# RICE2 Protein RISC-INTERACTING CLEARING 3'-5' EXORIBONUCLEASE 2, Arabidopsis thaliana

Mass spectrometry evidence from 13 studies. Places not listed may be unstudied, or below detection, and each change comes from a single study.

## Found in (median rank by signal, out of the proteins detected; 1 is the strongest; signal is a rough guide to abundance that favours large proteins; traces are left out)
- root	rank 2400 of 5700 (6 studies, 1300 to 3700)
- seed	rank 4200 of 7800 (1 study)
- whole plant	rank 6600 of 10000 (1 study)

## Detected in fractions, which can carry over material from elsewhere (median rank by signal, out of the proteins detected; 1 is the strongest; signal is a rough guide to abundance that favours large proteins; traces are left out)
- leaf, cell wall	rank 640 of 2300 (1 study)

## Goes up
- seeds of Arabidopsis thaliana accession Cvi-0 vs seeds of Arabidopsis thaliana accession Col-0 | Cvi-0 vs Col-0, imbibed seeds, polysomal fraction | 2.7-fold (n=3)
- Arabidopsis thaliana Col-0 plants | carbon starvation vs control with carbon | 2.1-fold (n=4)

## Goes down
- seeds of Arabidopsis thaliana accession Col-0 | imbibed (48 h) vs after-ripened seeds, monosomal fraction | 4.5-fold (n=3)

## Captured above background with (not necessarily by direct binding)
- pull-downs from leaves of four-week-old Arabidopsis thaliana plants 24 h after inoculation with Pseudomonas syringae pv. maculicola ES4326 | K48-linked tetraubiquitin pull-down vs monoubiquitin | quantified only in K48 chains (n=3)
- pull-downs from leaves of four-week-old Arabidopsis thaliana plants 24 h after inoculation with Pseudomonas syringae pv. maculicola ES4326 | M1-linked tetraubiquitin pull-down vs monoubiquitin | quantified only in M1 chains (n=3)
- pull-downs from leaves of four-week-old Arabidopsis thaliana plants 24 h after spraying with 0.5 mM salicylic acid | K48-linked tetraubiquitin pull-down vs monoubiquitin | 23-fold (n=3)
- pull-downs from leaves of four-week-old Arabidopsis thaliana plants 24 h after spraying with 0.5 mM salicylic acid | M1-linked tetraubiquitin pull-down vs monoubiquitin | 50-fold (n=3)
- anti-FLAG pull-downs from roots of Arabidopsis thaliana fei1fei2 seedlings | FLAG-tagged wild-type HSP70-1 pull-down vs untagged control | 2.1-fold (n=6)